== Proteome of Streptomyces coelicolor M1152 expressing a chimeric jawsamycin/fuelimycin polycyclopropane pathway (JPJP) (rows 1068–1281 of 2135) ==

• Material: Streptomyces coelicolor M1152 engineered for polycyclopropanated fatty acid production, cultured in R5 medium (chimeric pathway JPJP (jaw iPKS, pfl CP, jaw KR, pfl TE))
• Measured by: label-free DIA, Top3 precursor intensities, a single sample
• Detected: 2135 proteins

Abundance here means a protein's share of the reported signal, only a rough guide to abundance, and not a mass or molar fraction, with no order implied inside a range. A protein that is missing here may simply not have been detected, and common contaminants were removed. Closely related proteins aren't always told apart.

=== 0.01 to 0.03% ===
afsK (Serine/threonine-protein kinase AfsK); ahpD (Alkyl hydroperoxide reductase AhpD); arcA (Arginine deiminase); dapB (4-hydroxy-tetrahydrodipicolinate reductase); dasR (HTH-type transcriptional repressor DasR); def1 (Peptide deformylase 1); dxr (1-deoxy-D-xylulose 5-phosphate reductoisomerase); fbiC (FO synthase); gmk (Guanylate kinase); hemB (Delta-aminolevulinic acid dehydratase); hemC1 (Porphobilinogen deaminase 1); hemH (Probable ferrochelatase).
hflX; hisC (Histidinol-phosphate aminotransferase); hmuV (Hemin import ATP-binding protein HmuV); hutH (Histidine ammonia-lyase); hyuA (D-hydantoinase); leuD (3-isopropylmalate dehydratase small subunit); lgt1 (Prolipoprotein diacylglyceryl transferase 1); mfd (Transcription-repair-coupling factor); murB (UDP-N-acetylenolpyruvoylglucosamine reductase); murC (UDP-N-acetylmuramate--L-alanine ligase); murD (UDP-N-acetylmuramoylalanine--D-glutamate ligase); nadB (L-aspartate oxidase).
pkaA (Serine/threonine-protein kinase PkaA); pth (Peptidyl-tRNA hydrolase); pyrR (Bifunctional protein PyrR); rimO (Ribosomal protein S12 methylthiotransferase RimO); rimP (Ribosome maturation factor RimP); rpmF1 (50S ribosomal protein L32-1); rpoZ (DNA-directed RNA polymerase subunit omega); rsmG (Ribosomal RNA small subunit methyltransferase G); SCO0386 (Asparagine synthetase); SCO0513 (Integral membrane protein); SCO0685 (Uncharacterized protein); SCO0730 (Uncharacterized protein).
SCO0740 (Putative hydrolase); SCO0763 (Putative oxidoreductase); SCO0769 (Putative oxidoreductase); SCO0909 (Uncharacterized protein); SCO0913 (Uncharacterized protein); SCO0923 (Putative reductase flavoprotein subunit); SCO0939 (Putative hydrolase); SCO1073 (Putative hydrogenase); SCO1078 (Putative lacI-family transcriptional regulator); SCO1087 (Putative aldolase); SCO1089 (Uncharacterized protein); SCO1228 (Putative acyltransferase).
SCO1229 (Putative reductase); SCO1393 (Acetoacetyl-CoA synthetase); SCO1401 (Uncharacterized protein); SCO1530 (Uncharacterized protein); SCO1554 (Nicotinate-nucleotide--dimethylbenzimidazole phosphoribosyltransferase); SCO1565 (Putative glycerophosphoryl diester phosphodiesterase); SCO1571 (Uncharacterized protein); SCO1636 (Uncharacterized protein); SCO1651 (Uncharacterized protein); SCO1669 (Putative ATP/GTP-binding protein); SCO1691 (Putative tetR transcriptional regulator); SCO1699 (Putative transcriptional regulator).
SCO1768 (Pseudouridine synthase); SCO1808 (Putative phosphoserine phosphatase); SCO1817 (Uncharacterized protein); SCO1820 (Putative integral membrane protein); SCO1838 (Putative enoyl-CoA hydratase/isomerase); SCO1855 (Putative precorrin-4 C11-methyltransferase); SCO1858 (Uncharacterized protein); SCO1872 (Putative IclR-family transcriptional regulator); SCO1917 (Uncharacterized protein); SCO2015 (Putative nucleotidase); SCO2140 (Putative transcriptional regulator); SCO2152 (Putative response regulator).
SCO2165 (Putative two component system response regulator); SCO2219 (Uncharacterized protein); SCO2285 (Putative oxidoreductase); SCO2330 (Putative isochorismatase); SCO2469 (DnaG gene and flanking genes); SCO2508 (Putative metal uptake regulation protein); SCO2523 (Uncharacterized protein); SCO2561 (Putative long-chain fatty-acid CoA ligase); SCO2600 (Uncharacterized protein); SCO2606 (Uncharacterized protein); SCO2661 (Putative sugar hydrolase); SCO2669 (Uncharacterized protein).
SCO2768 (Uncharacterized protein); SCO2769 (Putative acetolactate synthase); SCO2770 (Agmatinase); SCO2794 (LacI-family transcriptional regulatory protein); SCO2825 (Putative amidase); SCO2831 (Probable amino acid ABC transporter protein, ATP-binding component); SCO2923 (Putative membrane protein); SCO3025 (Mannose-6-phosphate isomerase); SCO3028 (Phosphomannomutase); SCO3050 (Uncharacterized protein); SCO3055 (Uncharacterized protein); SCO3100 (Uncharacterized protein).
SCO3115 (Uncharacterized protein); SCO3116 (Uncharacterized protein); SCO3119 (SCO3119 protein); SCO3298 (Putative oxidoreductase); SCO3306 (Putative aminotransferase); SCO3369 (Putative large ATP-binding protein); SCO3381 (Nicotinate-nucleotide pyrophophorylase); SCO3398 (Dihydropteroate synthase); SCO3548 (Putative anti-sigma factor); SCO3651 (Uncharacterized protein); SCO3658 (Putative aspartate aminotransferase); SCO3748 (Cold shock protein).
SCO3791 (Uncharacterized protein); SCO3793 (Uncharacterized protein); SCO3800 (Putative acyl-CoA dehydrogenase); SCO3807 (Putative hydrolase); SCO3830 (Putative branched-chain alpha keto acid dehydrogenase E1 beta subunit); SCO3834 (Putative 3-Hydroxyacyl-CoA dehydrogenase); SCO3841 (Uncharacterized protein); SCO3896 (Putative RNA nucleotidyltransferase); SCO3917 (Uncharacterized protein); SCO3963 (Uncharacterized protein); SCO4013 (Putative secreted penicillin-binding protein); SCO4086 (Amidophosphoribosyltransferase).
SCO4114 (Sporulation associated protein); SCO4130 (Putative integral membrane protein); SCO4163 (Putative secreted protein); SCO4236 (Putative tRNA/rRNA methyltransferase); SCO4257 (Putative hydrolytic protein); SCO4268 (Uncharacterized protein); SCO4283 (Putative sugar kinase); SCO4288 (Trehalose 6-phosphate phosphatase); SCO4330 (Uncharacterized protein); SCO4364 (Uncharacterized protein); SCO4395 (Putative hydrolase); SCO4399 (Uncharacterized protein).
SCO4402 (Uncharacterized protein); SCO4428 (Putative secreted protein); SCO4436 (Putative lyase); SCO4545 (Uncharacterized protein); SCO4576 (Uncharacterized protein); SCO4764 (Putative dehydrogenase); SCO4780 (Putative aldehyde dehydrogenase); SCO4830 (Putative glycine betaine ABC transport system ATP-binding protein); SCO4879 (Uncharacterized protein); SCO4883 (Putative peptidase); SCO4911 (Putative bifunctional protein); SCO4915 (Putative integral membrane protein).
SCO4916 (Putative phosphomannomutase); SCO4923 (Maf-like protein SCO4923); SCO4961 (Putative marR-family transcriptional regulator); SCO4987 (Putative D-amino acid deaminase); SCO4992 (Uncharacterized protein); SCO5014 (Putative secreted protein); SCO5032 (Alkyl hydroperoxide reductase); SCO5101 (Uncharacterized protein); SCO5125 (Uncharacterized protein); SCO5128 (Putative membrane protein); SCO5142 (Putative secreted protein); SCO5161 (Uncharacterized protein).
SCO5164 (Uncharacterized protein); SCO5186 (Uncharacterized protein); SCO5196 (Uncharacterized protein); SCO5197 (Uncharacterized protein); SCO5200 (Putative membrane protein); SCO5203 (Uncharacterized protein); SCO5241 (Uncharacterized protein); SCO5259 (Permease); SCO5267 (Uncharacterized protein); SCO5312 (Uncharacterized protein); SCO5395 (Putative ABC transporter ATP-binding subunit); SCO5400 (Putative transport system kinase).
SCO5491 (Uncharacterized protein); SCO5492 (Putative oxidoreductase); SCO5508 (Putative oxidoreductase); SCO5605 (Uncharacterized protein); SCO5677 (Putative ATP/GTP binding protein); SCO5723 (Putative regulator, BldB); SCO5775 (Glutamate permease); SCO5855 (Putative DNA-binding protein); SCO5952 (Putative membrane protein); SCO5998 (Putative UDP-N-acetylglucosamine transferase); SCO6098 (Sulfate adenylyltransferase); SCO6103 (Putative acetyltransferase).
SCO6122 (Putative membrane protein); SCO6199 (Secreted esterase); SCO6246 (Transcriptional regulator for glyoxylate bypass); SCO6340 (Uncharacterized protein); SCO6414 (Uncharacterized protein); SCO6452 (Putative transport permease protein); SCO6478 (Uncharacterized protein); SCO6549 (Uncharacterized protein); SCO6759 (Putative phytoene synthase); SCO6762 (Putative phytoene dehydrogenase); SCO6764 (Putative squalene-hopene cyclase); SCO6769 (Probable aminotransferase).
SCO6772 (Uncharacterized protein); SCO6795 (Uncharacterized protein); SCO6948 (Uncharacterized protein); SCO6967 (Beta-ketoadipyl-CoA thiolase); SCO6979 (Probable solute-binding lipoprotein); SCO6982 (Uncharacterized protein); SCO7013 (Putative sugar-binding lipoprotein); SCO7016 (Putative LacI-family transcriptional regulatory protein); SCO7035 (Succinate-semialdehyde dehydrogenase); SCO7102 (Uncharacterized protein); SCO7171 (Putative lyase); SCO7223 (Putative monooxygenase).
SCO7292 (Putative threonine dehydratase); SCO7297 (Histidine kinase); SCO7366 (Uncharacterized protein); SCO7606 (Putative amino acid binding protein); SCO7632 (Uncharacterized protein); SCP1.314 (Uncharacterized protein); secY (Protein translocase subunit SecY); sigH (RNA polymerase sigma factor); tsaD (tRNA N6-adenosine threonylcarbamoyltransferase); xyoA (Probable xylitol oxidase).